## LOC100794803 (Aconitate hydratase) in Glycine max

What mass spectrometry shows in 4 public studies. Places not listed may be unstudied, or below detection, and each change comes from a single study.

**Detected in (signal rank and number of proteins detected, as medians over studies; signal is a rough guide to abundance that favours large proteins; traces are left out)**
  root  no. 71 of 5500 (1 study)
  radicle  no. 130 of 3100 (1 study)
  leaf  no. 690 of 4000 (2 studies, 300 to 1100)
  leaf (Glycine max with Tetranychus urticae)  no. 320 of 840 (1 study)